## Polar metabolites of peripheral blood mononuclear cells from human glioblastoma patients

Peripheral blood mononuclear cells were taken from patients with glioblastoma and their polar metabolites were measured by hydrophilic-interaction LC-MS. The study asks whether myeloid cells supply creatine to glioblastoma cells. Creatine is made in two steps, with glycine amidinotransferase (GATM) forming guanidinoacetate, and tumour cells take it up through the transporter SLC6A8. These circulating cells, mostly lymphocytes with some monocytes, provide a blood-derived comparison for myeloid cells isolated from the tumours.

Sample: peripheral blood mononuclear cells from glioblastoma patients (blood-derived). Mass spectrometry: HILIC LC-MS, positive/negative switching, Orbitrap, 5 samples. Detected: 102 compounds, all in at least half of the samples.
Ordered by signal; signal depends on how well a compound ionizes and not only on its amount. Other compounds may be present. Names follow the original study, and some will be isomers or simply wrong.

molecule	found_in
Lactic acid	5/5
Citric acid or Isocitric acid	5/5
Spermidine	5/5
Betaine	5/5
Taurine	5/5
Carnitine	5/5
Choline	5/5
Malic acid	5/5
N1-Acetylspermidine or N8-Acetylspermidine	5/5
Spermine	5/5
Creatine	5/5
Glutathione	5/5
Phosphocholine	5/5
Glutamic acid	5/5
Proline	4/5
Arginine	5/5
Methylmalonic acid	5/5
ADP	5/5
ATP	5/5
Succinic acid	4/5
Glutamine	5/5
AMP	5/5
Dehydroascorbic acid	5/5
Homoserine or Threonine	5/5
Citraconic acid	5/5
Fructose 1,6-bisphosphate or Fructose 2,6-bisphosphate	5/5
Histidine	5/5
Aspartic acid	5/5
Citramalic acid	5/5
Valine	3/5
Methionine	5/5
Acetylcholine	5/5
N-Acetylalanine	4/5
N-Acetyl-beta-alanine	4/5
Itaconic acid	5/5
Putrescine	5/5
Nicotinamide	5/5
beta-Alanine	5/5
Glutathione disulfide	5/5
2-Oxoglutaric acid	5/5
Fumaric acid	4/5
IMP	5/5
UDP	5/5
Tyrosine	5/5
Gulonolactone	4/5
2-Phosphoglyceric acid or 3-Phosphoglyceric acid	5/5
Cytosine	3/5
GDP	5/5
2-Hydroxyglutaric acid	3/5
dGDP	5/5
Aconitic acid	3/5
GTP	5/5
Tryptophan	5/5
UDP-N-acetylgalactosamine or UDP-N-acetylglucosamine	5/5
UTP	5/5
Ornithine	4/5
N-Acetylaspartic acid	3/5
Urea	5/5
Cysteine	5/5
Glyceric acid	3/5
UMP	5/5
GMP	5/5
Histamine	4/5
UDP-glucose	5/5
Phosphoenolpyruvic acid	5/5
NAD+	5/5
5'-Methylthioadenosine	3/5
Glucose 6-phosphate	5/5
Pantothenic acid	3/5
Dopamine or Octopamine	5/5
Fructose 6-phosphate or Glucose 1-phosphate	4/5
Hypoxanthine	5/5
N-Acetylglucosamine 1-phosphate or N-Acetylglucosamine 6-phosphate	5/5
Gluconolactone	3/5
Serine	3/5
CDP	5/5
Pentose phosphate	4/5
S-Adenosylmethionine	3/5
CDP-choline	4/5
Phosphocreatine	5/5
Imidazoleacetic acid	5/5
Phenethylamine	3/5
Glycerol 2-phosphate or Glycerol 3-phosphate	3/5
Guanine	3/5
6-Phosphogluconic acid	4/5
Norepinephrine or Pyridoxine	4/5
N-Acetylhexosamine	5/5
Asparagine	4/5
CMP	4/5
N-Acetyldopamine	4/5
Serotonin	3/5
Sedoheptulose 7-phosphate	4/5
NG-Monomethyl-L-arginine	5/5
Carbamoyl phosphate	3/5
Glycylglycine	3/5
Thymidine	4/5
Tryptamine	4/5
3-Ureidopropionic acid	4/5
Epinephrine	5/5
Pyridoxine	3/5
Mevalonic acid	3/5
Agmatine	3/5

Lactate and citrate lead the list, followed by the polyamine spermidine and the osmolytes betaine and taurine, which leukocytes hold in large amounts. Creatine is present, while phosphocreatine ranks far lower.